# UBD (Ubiquitin D) in Homo sapiens

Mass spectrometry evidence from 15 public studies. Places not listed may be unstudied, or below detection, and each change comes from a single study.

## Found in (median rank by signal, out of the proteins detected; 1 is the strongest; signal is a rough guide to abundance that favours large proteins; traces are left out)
blood outgrowth endothelial cells | #2800 of 8300 (1 study)
HUVEC | #3200 of 8500 (1 study)
hepatocyte spheroids | #2200 of 3200 (1 study)
aortic endothelial cells | #3800 of 8600 (1 study)
Huh7 cells | #5700 of 9500 (2 studies, 5500 to 6000)
HepG2 cells | #5600 of 8200 (1 study)

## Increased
human Caco-2 cells | TNFa-mix vs untreated | quantified only in TNFa-mix (n=6)
cultured human cardiac endothelial cells | interferon gamma vs untreated | quantified only in Cardiac IFNγ (n=3)
colorectal cancer patient-derived organoid cells expanded in culture | interferon gamma (600 ng/ml, 48 h) vs DMSO vehicle control | 53x (n=3)
human HepG2 cells | JMJD5 knockout vs wild type | 2.1x (n=3)
human Huh7 hepatoma cells | 10 mM FAC vs untreated | 1.6x (n=4)
human Huh7 hepatoma cells | 10 mM FAC with copper vs untreated | 2.4x (n=4)
human Huh7 hepatoma cells | 10 mM FAC with copper vs 10 mM FAC alone | 1.5x (n=4)
cultured human kidney endothelial cells | interferon gamma vs untreated | quantified only in Kidney IFNγ (n=3)
immune cell-depleted cell pellets (tumor, hepatocyte and stromal cells) from liver tissue of patients with hepatocellular carcinoma | hepatocellular carcinoma tumor vs adjacent non-tumorous liver | 23x (n=29)
RIPA-insoluble protein fraction of human liver tissue | severe alcohol-related hepatitis vs healthy liver | quantified only in Alcoholic hepatitis (n=11)
liver tissue of adults | autoimmune hepatitis vs metabolic dysfunction-associated steatotic liver disease | 2.3x (n=15)
cultured human lung endothelial cells | interferon gamma vs untreated | quantified only in Lung IFNγ (n=3)
cultured human lung microvascular endothelial cells | TNF (24 h) vs untreated | 2.5x (n=3)
human NCI-H1944 lung adenocarcinoma cells | IFN-γ (24 h) vs no IFN-γ, both with negative control siRNA | 3.7x (n=3)
human NCI-H1944 lung adenocarcinoma cells | IFN-γ (48 h) vs no IFN-γ, both with negative control siRNA | 1.8x (n=3)
human NCI-H1944 lung adenocarcinoma cells | IFN-γ (24 h) vs no IFN-γ, both with PTP4A1 siRNA | 2.5x (n=3)
human NCI-H1944 lung adenocarcinoma cells | IFN-γ (48 h) vs no IFN-γ, both with PTP4A1 siRNA | 2x (n=3)

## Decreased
human HepG2 hepatoma cells | acetaminophen plus interleukin-6 vs interleukin-6 alone | 5x (n=3)
human HepG2 hepatoma cells | diclofenac plus interleukin-6 vs interleukin-6 alone | 8.2x (n=3)
human HepG2 hepatoma cells | acetaminophen vs DMSO vehicle | 7x (n=3)
human HepG2 hepatoma cells | diclofenac vs DMSO vehicle | 5.5x (n=3)
human HepG2 cells | PRMT6 knockout vs none, both in JMJD5 knockout cells | 3.1x (n=3)
human VL-17A cells (HepG2 derivative overexpressing alcohol dehydrogenase and CYP2E1) | 100 mM ethanol for 48 h vs untreated | 3.2x (n=5)